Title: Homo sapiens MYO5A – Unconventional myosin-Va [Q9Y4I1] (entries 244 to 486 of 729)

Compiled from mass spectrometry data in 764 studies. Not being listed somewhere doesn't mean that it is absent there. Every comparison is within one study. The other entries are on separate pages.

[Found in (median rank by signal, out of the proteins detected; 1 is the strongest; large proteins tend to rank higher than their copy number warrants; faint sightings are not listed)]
* SK-N-SH cells (Homo sapiens with Japanese encephalitis virus) — rank 1600 of 3200 (1 study)
* SK-N-SH cells (Homo sapiens with West Nile virus) — rank 1600 of 3200 (1 study)
* pancreatic islets — rank 2300 of 6900 (1 study)
* medulla oblongata — rank 1500 of 2900 (1 study)
* embryonic stem cells — rank 2400 of 7200 (5 studies, 1300 to 4400)
* BT40 cells — rank 1900 of 4600 (1 study)
* HT-29 cells — rank 2700 of 9100 (3 studies, 1500 to 3900)
* heart left ventricle — rank 1800 of 4000 (2 studies, 480 to 3100)
* olfactory neuroepithelial cells — rank 1500 of 2900 (1 study)
* neural stem cells — rank 2600 of 8400 (2 studies, 1100 to 4100)
* iPSC-derived midbrain progenitor cells — rank 2300 of 6700 (1 study)
* pancreatic tumor — rank 2600 of 8200 (2 studies, 1700 to 3400)
* PC-3 cells — rank 2200 of 5800 (8 studies, middle half 1900 to 2600)
* SK-OV-3 cells — rank 1800 of 3900 (3 studies, 1600 to 2500)
* lung — rank 2800 of 9800 (2 studies, 2000 to 3700)
* liver endothelial cells — rank 2600 of 8400 (1 study)
* JeKo-1 cells — rank 2100 of 5500 (1 study)
* dermal fibroblasts — rank 2200 of 5700 (8 studies, middle half 1800 to 2900)
* skeletal muscle myotubes — rank 1700 of 3400 (2 studies, 1600 to 1800)
* MKL-1 cells (Homo sapiens with Merkel cell polyomavirus) — rank 1800 of 3900 (1 study)
* U937 cells — rank 2300 of 6100 (4 studies, 920 to 3200)
* differentiated neural progenitor cells — rank 2200 of 5900 (1 study)
* SK-HEP-1 cells — rank 1800 of 3600 (1 study)
* A549 cells (Homo sapiens with Human adenovirus C serotype 5) — rank 2200 of 5600 (1 study)
* memory T cells — rank 2200 of 5500 (1 study)
* articular chondrocytes — rank 2500 of 7200 (1 study)
* A549 cells — rank 2400 of 6700 (22 studies, middle half 1800 to 3300)
* SK-MEL-239 cells — rank 2000 of 4700 (1 study)
* MM.1S cells — rank 2200 of 5400 (7 studies, 300 to 3000)
* mature monocyte-derived dendritic cells — rank 1800 of 3800 (1 study)
* podocytes — rank 1600 of 2900 (1 study)
* cultured breast cell line — rank 2400 of 6900 (1 study)
* SEM cells — rank 2700 of 8100 (1 study)
* LP-1 cells — rank 2700 of 8100 (1 study)
* N/TERT keratinocytes — rank 2000 of 4700 (1 study)
* CD8+ CAR-T cells — rank 2400 of 6400 (1 study)
* HEL92.1.7 cells — rank 2300 of 5800 (1 study)
* SK-N-SH cells — rank 1700 of 3300 (1 study)
* T47D cells — rank 2400 of 6200 (2 studies, 2300 to 2500)
* frontal lobe — rank 1600 of 3000 (1 study)
* neural stem cell spheroids — rank 1500 of 2600 (1 study)
* HMy2.C1R cells — rank 2700 of 7700 (1 study)
* 2-cell embryo — rank 2400 of 6100 (1 study)
* HFE145 cells — rank 1500 of 2400 (1 study)
* germinal vesicle oocytes — rank 2400 of 6000 (1 study)
* dental pulp stem cells — rank 2000 of 4400 (1 study)
* SU.86.86 cells — rank 2700 of 7900 (1 study)
* PLB-985 cells — rank 2400 of 5900 (1 study)
* ovarian tumor — rank 2600 of 7300 (1 study)
* colorectal tumor — rank 2800 of 8000 (2 studies, 520 to 5000)
* proximal tubular epithelial cells — rank 2500 of 6400 (1 study)
* granulosa cells — rank 1600 of 2700 (1 study)
* HAP1 cells — rank 2600 of 7100 (11 studies, middle half 1400 to 3000)
* THP-1 cells — rank 2100 of 4800 (4 studies, 780 to 2900)
* ECRF24 cells — rank 1800 of 3300 (1 study)
* luminal progenitor cells — rank 2400 of 5800 (1 study)
* A549 cells (Homo sapiens with Severe acute respiratory syndrome coronavirus 2) — rank 2100 of 4500 (3 studies, 960 to 2600)
* OKF6/TERT1 cells — rank 2000 of 4100 (1 study)
* 143B cells — rank 2100 of 4500 (1 study)
* NB4 cells — rank 2500 of 6000 (1 study)
* brain organoids (Homo sapiens with Oropouche virus) — rank 2300 of 5200 (1 study)
* low-density neutrophils — rank 1800 of 3100 (1 study)
* HCT116 cells — rank 2600 of 6700 (18 studies, middle half 2200 to 3900)
* pericytes — rank 2600 of 6500 (1 study)
* MM6 cells — rank 2500 of 5900 (1 study)
* Burkitt lymphoma tumor — rank 2300 of 4900 (1 study)
* OCI-AML2 cells — rank 2600 of 6100 (1 study)
* CFPAC-1 cells — rank 1600 of 2300 (1 study)
* testis — rank 2500 of 5700 (1 study)
* ME-1 cells — rank 2500 of 5800 (1 study)
* kidney — rank 2600 of 6400 (1 study)
* cancer-associated fibroblasts — rank 2700 of 6700 (2 studies, 2000 to 3400)
* bone marrow mesenchymal stromal cells — rank 2300 of 4800 (2 studies, 2100 to 2600)
* CD34+ hematopoietic stem/progenitor cells — rank 2800 of 7000 (1 study)
* ChiPS4 cells — rank 2100 of 3900 (1 study)
* PANC-1 cells — rank 2900 of 7200 (4 studies, 1200 to 3100)
* RPE1 cells — rank 2400 of 5100 (2 studies, 1700 to 3100)
* SH-SY5Y cells — rank 3000 of 7500 (12 studies, middle half 2200 to 4100)
* U2OS cells — rank 2900 of 7400 (9 studies, middle half 2100 to 4000)
* HaCaT cells — rank 3100 of 8400 (3 studies, 1200 to 4300)
* skin organoid epidermis — rank 2900 of 7100 (1 study)
* cholangiocytes — rank 3000 of 7500 (1 study)
* RS4;11 cells — rank 2600 of 5800 (1 study)
* keratinocytes — rank 2200 of 4000 (4 studies, 1700 to 2700)
* MelJuSo cells — rank 2800 of 6700 (1 study)
* iPSC-derived myoblasts — rank 2600 of 5700 (1 study)
* MDA-MB-468 cells — rank 3200 of 8200 (2 studies, 2900 to 3400)
* iPSC-derived cardiomyocytes — rank 3200 of 8600 (2 studies, 2600 to 3900)
* gingival fibroblasts (Homo sapiens with Human alphaherpesvirus 1) — rank 2500 of 5200 (1 study)
* sonicate fluid — rank 1800 of 2700 (1 study)
* Flp-In T-REx 293 cells — rank 3200 of 8300 (1 study)
* skin fibroblasts — rank 2200 of 4100 (5 studies, 1800 to 2500)
* aortic smooth muscle cells — rank 2500 of 5300 (1 study)
* HEK293 cells — rank 3000 of 7000 (29 studies, middle half 2100 to 3700)
* OV231 cells — rank 3000 of 7200 (1 study)
* 92-1 cells — rank 1900 of 2900 (1 study)
* T24 cells — rank 3100 of 7700 (2 studies, 3000 to 3200)
* OE33 cells — rank 2600 of 5500 (1 study)
* HSMM-C3 cells — rank 2300 of 4100 (1 study)
* pancreas — rank 2800 of 6400 (3 studies, 1500 to 3300)
* activated CD4+ T cells — rank 2100 of 3400 (1 study)
* pheochromocytoma cells — rank 2200 of 3600 (1 study)
* thymus — rank 2000 of 3100 (1 study)
* PL-21 cells — rank 2700 of 5700 (1 study)
* OPM-2 cells — rank 3300 of 8100 (1 study)
* MFM223 and MDA-MB-231 cells — rank 3000 of 6900 (1 study)
* trophectoderm-like cells — rank 3400 of 8600 (1 study)
* LNCaP AI cells — rank 3000 of 6700 (1 study)
* peripheral blood leukemia cells — rank 2800 of 5600 (3 studies, 2300 to 2800)
* glioblastoma stem cells — rank 2200 of 3400 (1 study)
* OCI-AML5 cells — rank 2800 of 5900 (1 study)
* monocytes — rank 2300 of 3900 (1 study)
* Ramos cells — rank 3000 of 6700 (2 studies, 2400 to 3700)
* NCI-H1568 cells — rank 3100 of 7200 (1 study)
* KG-1 cells — rank 2900 of 6000 (1 study)
* MDA-MB-231 cells — rank 2800 of 5700 (19 studies, middle half 1900 to 3100)
* limbal epithelial stem cells — rank 2400 of 4100 (1 study)
* left ventricle — rank 2300 of 3800 (1 study)
* naive T cells — rank 2800 of 5400 (1 study)
* cancer cell lines — rank 3100 of 6600 (1 study)
* metastatic pancreatic ductal adenocarcinoma tumor — rank 3200 of 7000 (1 study)
* PSN1 cells — rank 3600 of 8900 (1 study)
* MDA-MB-231-LM2 cells — rank 2900 of 5600 (1 study)
* meibomian gland carcinoma cells — rank 2400 of 3800 (1 study)
* OV81.2 cells — rank 3300 of 7200 (1 study)
* NALM-6 cells — rank 3500 of 8100 (1 study)
* OCI-AML3 cells — rank 3000 of 6000 (1 study)
* UT-7 cells — rank 3000 of 5900 (1 study)
* pericytes (Homo sapiens with Severe acute respiratory syndrome coronavirus 2) — rank 3100 of 6500 (1 study)
* AML cells — rank 3000 of 6000 (1 study)
* monocyte-derived mature dendritic cells — rank 2400 of 3900 (1 study)
* LS1034 cells — rank 3500 of 7900 (1 study)
* OVCAR-3 cells — rank 3600 of 8700 (2 studies, 2500 to 4700)
* VL-17A cells — rank 3100 of 6100 (1 study)
* pericytes (Homo sapiens with Human immunodeficiency virus 1 with Severe acute respiratory syndrome coronavirus 2) — rank 3200 of 6500 (1 study)
* thyroid gland — rank 2500 of 4000 (1 study)
* peripheral blood AML blasts — rank 2900 of 5500 (1 study)
* MCF10A cells — rank 3400 of 7300 (4 studies, 1300 to 4800)
* GP2d cells — rank 3300 of 6700 (1 study)
* monocyte-derived mature dendritic cells (Homo sapiens with Human alphaherpesvirus 1) — rank 2500 of 3900 (1 study)
* tonsil — rank 2800 of 5000 (1 study)
* iPSC-derived endothelial cells — rank 3300 of 6700 (1 study)
* MD55A3 cells — rank 3500 of 7700 (1 study)
* NCI-H292 cells — rank 3100 of 6000 (1 study)
* HT-1080 cells — rank 2800 of 5000 (3 studies, 2000 to 3400)
* SNU-C5 cells (Homo sapiens with Escherichia coli) — rank 3800 of 9100 (1 study)
* Merkel cell carcinoma xenograft tumor (Homo sapiens with Mus musculus) — rank 4100 of 11000 (1 study)
* LNCaP cells — rank 3200 of 6400 (4 studies, 1900 to 3800)
* SNU-387 cells — rank 3200 of 6300 (2 studies, 1400 to 5000)
* HMC3 cells — rank 3600 of 8100 (2 studies, 3500 to 3800)
* A673 cells — rank 3100 of 5900 (2 studies, 2100 to 4100)
* microglia — rank 3500 of 7200 (1 study)
* HEK293T cells — rank 3500 of 7200 (17 studies, middle half 2600 to 4100)
* bone marrow stromal stem cells — rank 2500 of 3700 (1 study)
* KYSE-270 cells — rank 3800 of 8300 (1 study)
* NB1 cells — rank 3800 of 8300 (2 studies, 2400 to 5100)
* breast tumor — rank 3200 of 5800 (2 studies, 2900 to 3400)
* blastocyst — rank 3200 of 5800 (1 study)
* induced pluripotent stem cells — rank 3700 of 7700 (12 studies, middle half 2700 to 4600)
* bronchoalveolar lavage fluid — rank 2800 of 4600 (1 study)
* KG-1a cells — rank 3300 of 6000 (1 study)
* THP-1 cells (Homo sapiens with Semliki Forest virus) — rank 3000 of 4900 (1 study)
* U251 cells — rank 3500 of 6600 (2 studies, 3300 to 3600)
* iPSC-derived cardioids — rank 2900 of 4600 (1 study)
* 293T cells — rank 3700 of 7600 (1 study)
* AML blasts — rank 3000 of 5000 (1 study)
* choroid plexus organoids — rank 3400 of 6300 (1 study)
* DKFZ-BT40 cells — rank 3200 of 5600 (1 study)
* SNU-C5 cells — rank 3800 of 8000 (1 study)
* BLM cells — rank 3800 of 7700 (1 study)
* SCC13 cells — rank 2800 of 4400 (1 study)
* oral squamous cell carcinoma — rank 2900 of 4600 (1 study)
* HepG2 cells — rank 3600 of 6900 (6 studies, 720 to 6000)
* HL-60 cells — rank 3300 of 5900 (1 study)
* liver — rank 3500 of 6600 (4 studies, 1200 to 4300)
* 293T cells (Homo sapiens with Severe acute respiratory syndrome coronavirus 2) — rank 3800 of 7600 (1 study)
* vertebra bone marrow — rank 3200 of 5400 (1 study)
* NBL-S cells — rank 2700 of 3900 (1 study)
* BT-474 cells — rank 3400 of 6100 (3 studies, 3100 to 4300)
* iPS cells — rank 3700 of 7100 (2 studies, 2800 to 4600)
* kidney tubulointerstitium — rank 3600 of 6800 (1 study)
* T cells — rank 3100 of 5100 (3 studies, 2000 to 3400)
* LS180 cells — rank 4600 of 11000 (1 study)
* HBEC3-KT cells — rank 3000 of 4600 (1 study)
* Jurkat cells — rank 3700 of 7100 (6 studies, 1100 to 4600)
* exocrine pancreas — rank 3600 of 6700 (1 study)
* myotubes — rank 3100 of 4800 (1 study)
* NCI-H2030 cells — rank 3300 of 5600 (2 studies, 2800 to 3900)
* cultured adipocytes — rank 3400 of 6000 (1 study)
* CD34+ bone marrow cells — rank 2800 of 4100 (1 study)
* Ewing sarcoma cells — rank 3800 of 7300 (1 study)
* SW480 cells — rank 3800 of 7400 (6 studies, 1900 to 4600)
* H441 cells — rank 3900 of 7700 (2 studies, 3600 to 4200)
* kidney tubules — rank 3100 of 5000 (1 study)
* NCI-H660 cells — rank 4400 of 9500 (1 study)
* EOL-1 cells — rank 3400 of 5900 (1 study)
* thoracic aorta — rank 3700 of 6800 (1 study)
* hepatocytes — rank 3200 of 5100 (1 study)
* UM-UC-3 cells — rank 3300 of 5200 (1 study)
* NT2-D1 cells — rank 3200 of 5000 (1 study)
* ML-2 cells — rank 3500 of 5800 (1 study)
* OVCAR-8 cells — rank 3600 of 6000 (1 study)
* bladder cancer cell lines — rank 3200 of 4900 (1 study)
* MIA PaCa-2 cells — rank 3800 of 7000 (3 studies, 3400 to 5900)
* SK-MEL-147 cells — rank 4100 of 8000 (1 study)
* SK-MEL-2 cells — rank 3700 of 6600 (1 study)
* SET-2 cells — rank 3600 of 5900 (1 study)
* SK-N-SH cells (Homo sapiens with Severe acute respiratory syndrome coronavirus 2) — rank 3200 of 4600 (1 study)
* Huh7 cells (Homo sapiens with Severe acute respiratory syndrome coronavirus 2) — rank 4100 of 7600 (1 study)
* SW1990 cells — rank 3900 of 7000 (1 study)
* Huh7 cells — rank 4100 of 7600 (5 studies, 1500 to 4800)
* VCaP cells — rank 4000 of 7100 (1 study)
* QBI-293 cells — rank 3900 of 7000 (1 study)
* NCI-H1975 cells — rank 4200 of 7900 (1 study)
* tumor — rank 3700 of 6200 (1 study)
* pancreatic cancer cells — rank 4000 of 7000 (2 studies, 3300 to 4600)
* IMR-90 cells — rank 4100 of 7500 (1 study)
* Flp-In 293 cells — rank 4200 of 7700 (1 study)
* 22Rv1 cells — rank 3500 of 5200 (5 studies, 1700 to 4000)
* U1 cells (Homo sapiens with Human immunodeficiency virus 1) — rank 3800 of 6400 (1 study)
* Kasumi-1 cells — rank 3700 of 5900 (1 study)
* BE(2)-C cells — rank 4200 of 7400 (1 study)
* CD4+CCR6+ T cells — rank 3400 of 5000 (1 study)
* T-REx-293 cells — rank 4100 of 7100 (2 studies, 2600 to 5600)
* prostate cancer cells — rank 4500 of 8400 (2 studies, 4100 to 4800)
* exocrine pancreas parenchyma — rank 3800 of 5900 (1 study)
* neural progenitor cells — rank 4300 of 7300 (3 studies, 2900 to 4500)
* MV4-11 cells — rank 4100 of 6700 (3 studies, 2600 to 4500)
* breast — rank 4100 of 6600 (2 studies, 3600 to 4600)
* stem cell-derived cerebral organoids — rank 3800 of 5600 (1 study)
* cardiac organoids — rank 4200 of 6600 (1 study)
* DKFZ-BT66 cells — rank 3900 of 5700 (1 study)
* lung tumor — rank 4200 of 6800 (2 studies, 3900 to 4600)
* SNU-423 cells — rank 4200 of 6600 (1 study)
* gastric cancer cell lines — rank 4500 of 7500 (1 study)
* Ishikawa cells — rank 4300 of 6800 (1 study)
* skin tumor — rank 4300 of 6500 (1 study)
* A431 cells — rank 4800 of 8000 (2 studies, 4400 to 5200)
* iPSC-derived cardiac cells — rank 4500 of 6800 (1 study)
* placenta barrier model — rank 4600 of 7000 (1 study)
* A2780 cells — rank 4800 of 7600 (2 studies, 4700 to 4800)
* prostate cancer organoids — rank 4700 of 7100 (1 study)
* MOLM-13 cells — rank 4900 of 7600 (2 studies, 3900 to 5900)